## PDXDC1 – Pyridoxal-dependent decarboxylase domain-containing protein 1 in Homo sapiens [Q6P996] (entries 1 to 225 of 901)

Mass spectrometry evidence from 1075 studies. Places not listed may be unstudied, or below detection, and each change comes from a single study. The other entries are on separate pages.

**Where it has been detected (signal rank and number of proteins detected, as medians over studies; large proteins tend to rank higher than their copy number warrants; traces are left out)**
• alveoli [rank 56 of 1400 (1 study)]
• small airway [rank 130 of 2600 (1 study)]
• colon goblet cells [rank 250 of 6800 (1 study)]
• A375R cells [rank 280 of 5600 (1 study)]
• transplanted colon organoids [rank 280 of 4700 (1 study)]
• MCF7 and T47D cells [rank 370 of 7400 (1 study)]
• VL-17A cells [rank 350 of 6100 (1 study)]
• honeycomb cyst airway [rank 270 of 3500 (1 study)]
• LS1034 cells [rank 410 of 7900 (1 study)]
• testis [rank 360 of 5700 (1 study)]
• induced hepatocytes [rank 420 of 5900 (1 study)]
• 451Lu cells [rank 350 of 4000 (1 study)]
• prostate cancer organoids [rank 490 of 7100 (1 study)]
• colon mucosa [rank 370 of 3700 (4 studies, 290 to 500)]
• SK-BR-3 cells [rank 460 of 5600 (3 studies, 420 to 860)]
• A-498 cells [rank 550 of 7400 (1 study)]
• ABC-1 cells [rank 380 of 3300 (1 study)]
• oocytes [rank 300 of 1900 (1 study)]
• RERF-LC-KJ cells [rank 400 of 3300 (1 study)]
• prostate [rank 480 of 4700 (2 studies, 250 to 720)]
• osteoblasts [rank 610 of 7100 (1 study)]
• T-REx-293 cells [rank 640 of 7100 (2 studies, 75 to 1200)]
• GP2d cells [rank 620 of 6200 (1 study)]
• naive pluripotent stem cells [rank 530 of 4300 (1 study)]
• UPMM3 cells [rank 470 of 3200 (1 study)]
• AsPC-1 cells [rank 530 of 4000 (3 studies, 430 to 1000)]
• fibroblasts (Homo sapiens with human cytomegalovirus) [rank 710 of 6600 (1 study)]
• Huh7 cells (Homo sapiens with SARS coronavirus) [rank 700 of 6500 (1 study)]
• KM12L4a cells [rank 660 of 5600 (1 study)]
• 2-cell embryo [rank 690 of 6100 (1 study)]
• hepatic progenitor cells [rank 510 of 3400 (1 study)]
• hESC-derived organoids [rank 750 of 7200 (1 study)]
• SW1990 cells [rank 740 of 7000 (1 study)]
• SNU-C5 cells (Homo sapiens with Escherichia coli) [rank 860 of 9100 (1 study)]
• ileum [rank 540 of 3500 (1 study)]
• TIG-3 cells [rank 740 of 6700 (1 study)]
• colon [rank 600 of 4300 (8 studies, middle half 510 to 650)]
• K029A cells [rank 740 of 6600 (1 study)]
• colorectal adenoma [rank 660 of 5200 (2 studies, 660 to 670)]
• fibroblasts (Homo sapiens with Murine respirovirus) [rank 790 of 7300 (1 study)]
• jejunal enterocytes [rank 720 of 6200 (1 study)]
• lentoid bodies [rank 860 of 8700 (1 study)]
• foreskin fibroblasts [rank 800 of 7200 (1 study)]
• MNT-1 cells [rank 720 of 5800 (2 studies, 520 to 910)]
• patient-derived tumoroids [rank 780 of 6600 (1 study)]
• LS180 cells [rank 1000 of 11000 (1 study)]
• pancreatic neuroendocrine neoplasm [rank 810 of 7000 (1 study)]
• HepAD38 cells [rank 650 of 4400 (1 study)]
• ileal surface epithelium [rank 320 of 1100 (1 study)]
• LM3 cells [rank 740 of 5300 (1 study)]
• germinal vesicle oocytes [rank 800 of 6000 (1 study)]
• SNU-387 cells [rank 820 of 6300 (2 studies, 640 to 1000)]
• HCCLM3 cells [rank 790 of 5800 (1 study)]
• Panc 10.05 cells [rank 770 of 5500 (1 study)]
• embryoid bodies [rank 890 of 7200 (1 study)]
• intestinal organoid monolayers (Homo sapiens with microbial community) [rank 840 of 6300 (1 study)]
• A549 cells (Homo sapiens with Simian adenovirus Y25 with Severe acute respiratory syndrome coronavirus 2) [rank 840 of 6400 (1 study)]
• H441 cells [rank 930 of 7700 (2 studies, 790 to 1100)]
• jejunal mucosa [rank 850 of 6400 (1 study)]
• NUGC cells [rank 510 of 2200 (1 study)]
• 1321N1 cells [rank 1100 of 11000 (1 study)]
• SNU-C5 cells [rank 960 of 8000 (1 study)]
• MEL202 R625G-DEG cells [rank 960 of 7900 (1 study)]
• JJN-3 cells [rank 1000 of 8400 (1 study)]
• breast tumor [rank 700 of 4100 (7 studies, 230 to 880)]
• Caco-2 cells (Homo sapiens with Severe acute respiratory syndrome coronavirus 2) [rank 780 of 5100 (4 studies, 720 to 960)]
• esophagus [rank 840 of 5800 (3 studies, 810 to 1000)]
• stem cell-derived cerebral organoids [rank 820 of 5600 (1 study)]
• colorectal cancer organoids [rank 880 of 6200 (3 studies, 870 to 1400)]
• BT-474 cells [rank 860 of 5800 (4 studies, 220 to 1100)]
• 1BR3-hTERT cells [rank 970 of 7400 (1 study)]
• placenta barrier model [rank 950 of 7000 (1 study)]
• intestinal epithelial cell monolayers [rank 840 of 5500 (1 study)]
• T47D cells [rank 750 of 4300 (8 studies, middle half 550 to 920)]
• NCI-H660 cells [rank 1100 of 9500 (1 study)]
• enteroids [rank 930 of 6300 (1 study)]
• Calu-3 cells (Homo sapiens with Severe acute respiratory syndrome coronavirus 2) [rank 1000 of 7400 (4 studies, 840 to 1300)]
• cultured breast cell line [rank 1000 of 6900 (1 study)]
• HEK293A cells [rank 800 of 4400 (1 study)]
• SU.86.86 cells [rank 1100 of 7900 (1 study)]
• OCI-Ly1 cells [rank 1100 of 7900 (1 study)]
• NCI-H1568 cells [rank 1000 of 7200 (1 study)]
• HepG2 cells [rank 930 of 5800 (21 studies, middle half 670 to 1200)]
• UMRC-2 cells [rank 600 of 2400 (1 study)]
• cartilage chondrocytes [rank 680 of 3100 (1 study)]
• LM2 cells [rank 1100 of 7400 (1 study)]
• tumor [rank 980 of 6200 (1 study)]
• anterior lens capsule [rank 920 of 5500 (1 study)]
• SK-MEL-28 cells [rank 1000 of 7000 (2 studies, 480 to 1600)]
• OECM-1 cells [rank 1000 of 6700 (1 study)]
• mammary epithelial and breast cancer cell lines [rank 830 of 4300 (1 study)]
• KM12SM cells [rank 1000 of 6700 (1 study)]
• EGI-1 cells [rank 970 of 5800 (1 study)]
• kidney tubular epithelial cells [rank 1200 of 9200 (1 study)]
• Ewing sarcoma cells [rank 1100 of 7300 (1 study)]
• MCF7-TR cells [rank 460 of 1300 (1 study)]
• UPMM2 cells [rank 710 of 3000 (1 study)]
• ovarian tumor [rank 1100 of 7300 (3 studies, 1000 to 1400)]
• TT cells [rank 1200 of 8100 (1 study)]
• Caco-2 cells [rank 910 of 4900 (6 studies, 710 to 1200)]
• HFFF-TERT fibroblasts (Homo sapiens with human cytomegalovirus) [rank 1000 of 5800 (1 study)]
• rectal cancer [rank 830 of 4000 (1 study)]
• induced pluripotent stem cells [rank 1100 of 7300 (18 studies, middle half 900 to 1600)]
• OE33 cells [rank 900 of 4600 (2 studies, 600 to 1200)]
• colon organoids [rank 770 of 3300 (3 studies, 690 to 820)]
• liver spheroids [rank 1000 of 5900 (1 study)]
• trophoblast stem cells [rank 980 of 5200 (2 studies, 960 to 1000)]
• Calu-3 cells [rank 1200 of 7400 (2 studies, 960 to 1400)]
• BT-20 cells [rank 1100 of 6000 (2 studies, 810 to 1300)]
• osteosarcoma cells [rank 1100 of 7100 (1 study)]
• NCI-H929 cells [rank 1300 of 8500 (1 study)]
• MD55A3 cells [rank 1200 of 7700 (1 study)]
• tonsil [rank 980 of 5000 (1 study)]
• pancreas [rank 830 of 3600 (6 studies, 440 to 990)]
• SNU-423 cells [rank 1100 of 6600 (1 study)]
• MCF-7 cells [rank 950 of 4600 (30 studies, middle half 620 to 1500)]
• iPSC-derived dopaminergic neurons [rank 1300 of 8800 (1 study)]
• mesenchymal stem cells [rank 1100 of 6300 (3 studies, 930 to 1300)]
• ovarian carcinoma [rank 940 of 4400 (1 study)]
• mammary xenograft tumor (Homo sapiens with Mus musculus) [rank 1300 of 8100 (1 study)]
• distal colon [rank 570 of 1600 (1 study)]
• embryonic stem cells [rank 1200 of 7100 (6 studies, 660 to 2100)]
• COR-L24 cells [rank 1300 of 8500 (1 study)]
• MDA-MB-468 cells [rank 1100 of 6200 (4 studies, 820 to 1300)]
• pancreatic islets [rank 990 of 4700 (3 studies, 690 to 1300)]
• prostate tumor xenograft [rank 560 of 1500 (1 study)]
• RT-112 cells [rank 740 of 2600 (2 studies, 620 to 850)]
• KM12C cells [rank 1200 of 6800 (1 study)]
• LNCaP cells [rank 1000 of 5000 (8 studies, middle half 730 to 1100)]
• SKOV3-IP1 cells [rank 1200 of 6300 (1 study)]
• Hep3B2.1-7 cells [rank 1200 of 6600 (1 study)]
• MDA-MB-231-LM2 cells [rank 1100 of 5600 (1 study)]
• pancreatic duct-like organoids [rank 1100 of 5200 (2 studies, 940 to 1200)]
• NCM460 cells [rank 550 of 1300 (1 study)]
• pancreatic stroma [rank 670 of 2000 (1 study)]
• lung tumor [rank 1000 of 4700 (5 studies, 760 to 2500)]
• cholangiocytes [rank 1300 of 7500 (1 study)]
• colorectal tumor [rank 970 of 4000 (5 studies, 660 to 2100)]
• Huh7 cells (Homo sapiens with MERS coronavirus) [rank 1300 of 6900 (1 study)]
• blood platelets [rank 930 of 3700 (2 studies, 620 to 1200)]
• MKN cells [rank 720 of 2200 (1 study)]
• bone marrow mesenchymal stem cells [rank 1100 of 5500 (2 studies, 750 to 1500)]
• proximal colon [rank 610 of 1600 (1 study)]
• gingival fibroblasts (Homo sapiens with Human alphaherpesvirus 1) [rank 1100 of 5200 (1 study)]
• RCC4 cells [rank 1200 of 6300 (1 study)]
• prostate cancer cells [rank 1400 of 8400 (2 studies, 1200 to 1600)]
• pancreatic tumor [rank 1400 of 8200 (2 studies, 1300 to 1500)]
• luminal progenitor cells [rank 1200 of 5800 (1 study)]
• KYSE-270 cells [rank 1400 of 8300 (1 study)]
• DKFZ-BT66 cells [rank 1200 of 5700 (1 study)]
• ACH-3P cells [rank 800 of 2600 (1 study)]
• trophectoderm-like cells [rank 1500 of 8600 (1 study)]
• kidney tubulointerstitium [rank 1300 of 6800 (1 study)]
• granulosa cells [rank 1000 of 4000 (4 studies, 650 to 1300)]
• MDA-MB-415 cells [rank 1000 of 4000 (1 study)]
• SW1463 cells [rank 1500 of 8600 (1 study)]
• U-87 MG cells [rank 1400 of 7900 (2 studies, 1100 to 1700)]
• A549-hACE2 cells [rank 1300 of 6700 (1 study)]
• PeTa cells [rank 970 of 3700 (1 study)]
• A549-hACE2 cells (Homo sapiens with Severe acute respiratory syndrome coronavirus 2) [rank 1300 of 6700 (1 study)]
• hTERT RPE-1 cells [rank 1400 of 7100 (3 studies, 1200 to 1600)]
• small intestine epithelium [rank 480 of 890 (1 study)]
• MRC-5 cells (Homo sapiens with Simian adenovirus Y25 with Severe acute respiratory syndrome coronavirus 2) [rank 1200 of 5900 (1 study)]
• OE19 cells [rank 930 of 3200 (1 study)]
• H9 embryonic stem cells [rank 1100 of 4600 (1 study)]
• exocrine pancreas [rank 1200 of 5800 (2 studies, 920 to 1600)]
• WaGa cells (Homo sapiens with Merkel cell polyomavirus) [rank 1100 of 4200 (1 study)]
• NCH82 cells [rank 840 of 2600 (1 study)]
• HFFF2 cells (Homo sapiens with Human betaherpesvirus 5) [rank 1400 of 6800 (1 study)]
• terminal ileum [rank 640 of 1500 (1 study)]
• glioblastoma cells [rank 1400 of 7200 (3 studies, 890 to 3100)]
• low-grade serous ovarian cancer cells [rank 960 of 3400 (1 study)]
• MFM223 and MDA-MB-231 cells [rank 1400 of 6900 (1 study)]
• oral squamous cell carcinoma [rank 1100 of 4600 (1 study)]
• fibroblasts (Homo sapiens with Human betaherpesvirus 5) [rank 1400 of 6900 (1 study)]
• gastric cancer cell lines [rank 1400 of 7500 (1 study)]
• HT-29 cells [rank 1500 of 7500 (5 studies, 720 to 2400)]
• SK-OV-3 cells [rank 1100 of 4400 (4 studies, 960 to 1600)]
• cultured adipocytes [rank 1300 of 6000 (1 study)]
• monocyte-derived macrophages [rank 1200 of 5000 (8 studies, middle half 1000 to 1800)]
• BJ-5ta cells [rank 1400 of 6400 (1 study)]
• giant cell tumor of bone cells [rank 1500 of 7000 (1 study)]
• urothelial cells (Homo sapiens with BK polyomavirus) [rank 1500 of 7500 (1 study)]
• HFFF-TERT fibroblasts (Homo sapiens with Human betaherpesvirus 5) [rank 1500 of 7000 (2 studies, 790 to 2100)]
• SKM-1 cells [rank 1400 of 6000 (1 study)]
• ML-2 cells [rank 1300 of 5800 (1 study)]
• SaOS-2 cells [rank 1300 of 5400 (2 studies, 1100 to 1500)]
• renal proximal tubular epithelial cells (Homo sapiens with BK polyomavirus) [rank 1500 of 7500 (1 study)]
• hepatocyte-like cells [rank 1000 of 3300 (1 study)]
• urothelial cells [rank 1500 of 7500 (1 study)]
• renal proximal tubular epithelial cells [rank 1500 of 7500 (1 study)]
• skin-derived mast cells [rank 1100 of 4100 (1 study)]
• mature monocyte-derived dendritic cells (Homo sapiens with human herpesvirus 1) [rank 1100 of 3800 (1 study)]
• SGBS preadipocytes [rank 920 of 2600 (1 study)]
• jejunal enteroids [rank 1500 of 6700 (1 study)]
• A549 cells (Homo sapiens with Influenza B virus) [rank 1300 of 5300 (1 study)]
• iPS cells [rank 1000 of 3400 (5 studies, 930 to 1700)]
• NCI-H292 cells [rank 1400 of 6000 (1 study)]
• articular chondrocytes [rank 1600 of 7200 (1 study)]
• Tig120 fibroblasts [rank 1100 of 3500 (1 study)]
• BeWo b30 cells [rank 1200 of 4000 (1 study)]
• BxPC-3 cells [rank 1100 of 3400 (2 studies, 1000 to 1100)]
• iPSC-derived endothelial cells [rank 1500 of 6700 (1 study)]
• pleura [rank 1400 of 5500 (1 study)]
• ovarian clear cell carcinoma cells [rank 1400 of 6100 (1 study)]
• organotypic epidermis [rank 1500 of 6700 (1 study)]
• MCF10A cells [rank 1500 of 6800 (6 studies, 1100 to 2800)]
• A549 cells (Homo sapiens with Human adenovirus C serotype 5) [rank 1400 of 5600 (1 study)]
• A549-ACE2 cells [rank 1400 of 5700 (3 studies, 1200 to 2200)]
• HPAC cells [rank 1500 of 6100 (1 study)]
• iPSC-derived cardiomyocyte differentiation culture [rank 1200 of 4400 (1 study)]
• A549-ACE2 cells (Homo sapiens with Severe acute respiratory syndrome-related coronavirus) [rank 1400 of 5700 (1 study)]
• A549 cells (Homo sapiens with Influenza A virus) [rank 1600 of 7100 (4 studies, 1300 to 2700)]
• GSC456 glioblastoma stem cells [rank 1600 of 7000 (1 study)]
• pancreatic cancer cells [rank 1600 of 7000 (2 studies, 560 to 2600)]
• Ishikawa cells [rank 1400 of 5400 (2 studies, 1300 to 1400)]
• Hs 578T cells [rank 1400 of 5600 (2 studies, 880 to 2000)]
• A549-ACE2 cells (Homo sapiens with Severe acute respiratory syndrome coronavirus 2) [rank 1400 of 5700 (3 studies, 1100 to 2100)]
• PL-21 cells [rank 1400 of 5700 (1 study)]
• liver endothelial cells [rank 1800 of 8400 (1 study)]
• 22Rv1 cells [rank 1400 of 5100 (8 studies, middle half 1100 to 1600)]
• melanoma [rank 1600 of 7300 (3 studies, 1300 to 2500)]
• HBEC3-KT cells [rank 1300 of 4600 (1 study)]
• Flp-In 293 cells [rank 1700 of 7700 (1 study)]
• DLD-1 cells [rank 1300 of 4600 (7 studies, 740 to 2000)]